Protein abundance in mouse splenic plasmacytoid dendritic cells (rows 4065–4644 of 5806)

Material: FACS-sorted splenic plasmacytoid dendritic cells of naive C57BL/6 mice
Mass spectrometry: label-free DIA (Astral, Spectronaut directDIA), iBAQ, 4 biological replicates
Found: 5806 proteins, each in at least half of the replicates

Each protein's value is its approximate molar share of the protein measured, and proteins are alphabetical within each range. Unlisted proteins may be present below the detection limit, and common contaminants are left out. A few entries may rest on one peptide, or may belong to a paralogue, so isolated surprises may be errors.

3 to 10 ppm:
Abcb8
Abcg3
Abhd11
Abt1
Acsf3
Adam17
Adck1
Afg3l1
Agap3
Agtrap
Aida
Akap10
Aldh1l2
Alg1
Alg10b
Alg3
Alg8
Alg9
Alox12
Aloxe3
Anapc4
Ankrd54
Anpep
Ap3m2
Ap5b1
Ap5z1
Apoa1
Apoe
Aqp1
Arhgap12
Arih2
Arl6
Atf7ip
Atm
Avl9
B3galt6
B3gnt8
Bag4
Bbx
Bin3
Bloc1s6
Bmi1
Borcs8
Brat1
Brd1
Brd8
Brms1l
Brpf1
Capn7
Card19
Cbx4
Cd37
Cd3e
Cdh1
Cds1
Cdyl2
Ceacam1
Cebpz
Cenpu
Cfap36
Cfp
Chd1
Chd1l
Chd8
Chm
Chmp7
Cib1
Cisd3
Ckmt1
Clic5
Clip1
Clip2
Clk3
Clpb
Clps
Cnot8
Cnrip1
Coa6
Col6a2
Cox16
Cp
Cradd
Creld1
Csf2rb2
Ctc1
Ctu2
Cuedc2
Cwf19l2
Cyb5r1
Cytip
D17h6s53e
Dapk3
Dcaf11
Dcp2
Ddx24
Ddx49
Degs1
Dennd1b
Dennd1c
Dennd2d
Dennd3
Dennd6a
Dgcr8
Dgke
Dhx57
Dipk2a
Dis3l
Dmac2l
Dnaaf5
Dnajb12
Dnajb14
Dnph1
Dohh
Dok3
Dolpp1
Dpagt1
Dph7
Dpp8
Dus2
Dusp12
Dusp23
Dvl2
Dym
Edem3
Ehbp1l1
Ehhadh
Elf4
Elp4
Elp5
Entpd5
Epha2
Epm2aip1
Ercc3
Erlec1
Ess2
Etfrf1
Evi2b
F8a1
Fads3
Fah
Fam104a
Fam169b
Fam20b
Fam98a
Fbrs
Fbxl15
Fbxl20
Fbxo38
Fbxo7
Fcgrt
Fcho1
Fcho2
Fggy
Fhl2
Fra10ac1
Fut11
Fyco1
Gaa
Gatb
Gba2
Gbp5
Gbp7
Gcc1
Gcc2
Gcsh
Gde1
Gdpd1
Gdpgp1
Gemin2
Gemin5
Gigyf2
Gimap8
Gnpat
Golga7
Golgb1
Golim4
Golm1
Gp1bb
Gpatch11
Gpatch8
Gramd4
Grik4
Grsf1
Grwd1
Gsta4
Gstm5
Gtf2h2
Gtf2h3
Gtf2h4
Gtpbp8
Guf1
H2-Q8
Hacd2
Hdac6
Hectd1
Helz2
Herpud1
Hhex
Hip1
Hira
Hmgcr
Hpgd
Hps3
Hps5
Hycc1
Icam2
Idnk
Idua
Ifi205a
Ifit3
Ift25
Igkv12-41
Il2rg
Impdh1
Ints2
Ipo11
Ipo8
Iqsec2
Itgav
Itgb1bp1
Itgb6
Itih2
Itm2c
Jade2
Kcmf1
Kctd18
Kdm5a
Khnyn
Kif3b
Kifbp
Klhdc4
Klhl9
Krcc1
Kri1
L2hgdh
Lacc1
Lag3
Lars2
Leng8
Leprot
Lig1
Lipt2
Lsg1
Lsm10
Lss
Ltn1
Ly6e
Ly6g6c
Lypla2
Man1c1
Man2a2
Map3k5
Map3k7
Marcksl1
Mcur1
Mdp1
Me1
Meak7
Med14
Med16
Med18
Med24
Med30
Mettl23
Mfsd1
Mgst1
Micu2
Mideas
Mink1
Mitd1
Mki67
Mkrn1
Mkrn2
Mmaa
Mmp8
Mpc1
Mphosph8
Mpv17
Mroh1
Mrpl43
Mrpl48
Mrpl51
Mrpl52
Mrps6
Msl2
Msto1
mt-Nd3
Mtcl2
Mtmr14
Mtmr2
Mtmr3
Mtmr9
Mtr
Mtres1
Mtrf1l
Mvk
Mycbp2
N4bp2l1
Naa30
Nabp2
Nagpa
Nbas
Nbn
Ncapg
Nckap1
Ndrg3
Ndufab1
Ndufaf1
Ndufaf5
Ndufaf7
Nfia
Niban2
Nkap
Nkiras2
Nme7
Nmnat3
Nmt2
Noc2l
Noc3l
Nop53
Nopchap1
Nsd3
Nt5m
Ntaq1
Ntmt1
Nudt19
Nup188
Oasl1
Ogg1
Opa3
Orc4
Osbpl7
P01680, Ig kappa chain V-IV region S107B
P18525, Ig heavy chain V region 5-84
P2rx7
Pacc1
Pacs2
Pan3
Pank4
Parl
Parp4
Pars2
Parvb
Patl1
Pax5
Paxip1
Pbx2
Pbxip1
Pc
Pcf11
Pcmtd1
Pcmtd2
Pcnt
Pdrg1
Pecr
Pelo
Pgs1
Phaf1
Phc3
Phkg2
Pi4kb
Pias1
Pigx
Pinx1
Pitpnm1
Plcg1
Plcl2
Plekha1
Pnisr
Poglut3
Pola1
Pola2
Polr1g
Polr3c
Pom121
Ppm1e
Ppp1r3d
Ppp4r1
Ppp4r3b
Prdm1
Prim1
Prim2
Prkx
Prmt6
Prodh
Psd4
Psme4
Ptpmt1
Ptpn18
Ptpn7
Ptpn9
Pus7l
Pusl1
Pwp2
Pwwp3a
Q8R3Y5, Uncharacterized protein C19orf47 homolog
Q9CYI0, Protein Njmu-R1
Q9D7E4, UPF0449 protein C19orf25 homolog
Rabggtb
Rabl3
Rad9a
Ralb
Ralgapb
Rap1gap2
Raph1
Rbks
Rbl2
Rbm12b2
Rbm15b
Rbm19
Rbm45
Rce1
Rdh12
Rdh13
Recql
Reep3
Relch
Rfxap
Rhbdf2
Rin3
Rmnd1
Rnaseh1
Rnf14
Rnf25
Rps6kb1
Rptor
Rpusd2
Rpusd4
Rrp15
Rrp1b
Rrp8
Rubcnl
Rufy3
Rwdd4
Rxra
Rybp
Scaf1
Scamp4
Sccpdh
Sco2
Sdf4
Sec61g
Selplg
Senp3
Sgf29
Sh2b1
Shoc2
Shpk
Sigirr
Siglec1
Sil1
Sin3b
Sirt1
Sirt5
Sirt6
Slamf6
Slc16a1
Slc1a5
Slc25a17
Slc25a45
Slc2a1
Slc30a5
Slc35a3
Slc35b1
Slc35e1
Slc39a1
Slc9a7
Smad1
Smg1
Smg8
Smpd2
Smpdl3a
Sntb1
Snx29
Sowahc
Spin2c
Sqle
Stard10
Stard3nl
Stim2
Stk39
Stxbp5
Sumf2
Sun1
Supt7l
Surf2
Suz12
Svbp
Syne2
Synrg
Syvn1
Taf13
Taf2
Taf3
Taf5l
Taok1
Tars3
Tasor
Tbc1d10a
Tbc1d8b
Tbxas1
Tcf25
Tent4b
Tgs1
Tigar
Timmdc1
Tm9sf1
Tmbim6
Tmed1
Tmem163
Tmem205
Tmem209
Tmem245
Tmem260
Tmem63a
Tmem65
Tnip1
Tnip2
Top3b
Tor1aip2
Traf4
Trappc10
Trappc14
Trim26
Trit1
Trmt1
Trmt11
Trmt1l
Trmu
Tsen54
Tst
Ttc4
Ttc5
Ttc7a
Tuba1c
Tubal3
Tubb2b
Tut1
Tut4
Tyk2
Ubac1
Ubac2
Ubap2
Ube2j1
Ube2v2
Ube3c
Uck2
Uqcc1
Uri1
Use1
Usp16
Utp20
Utrn
Uvssa
Vamp4
Vps37c
Vsir
Vti1a
Vwa8
Wdr48
Wdr6
Wdr83
Wrap53
Xdh
Xpa
Xxylt1
Yars2
Yif1a
Yod1
Ythdc2
Ythdf1
Zfand1
Zfx
Zmym2
Zmynd11
Znf346
Znf524
Znf592
Znf865
Znfx1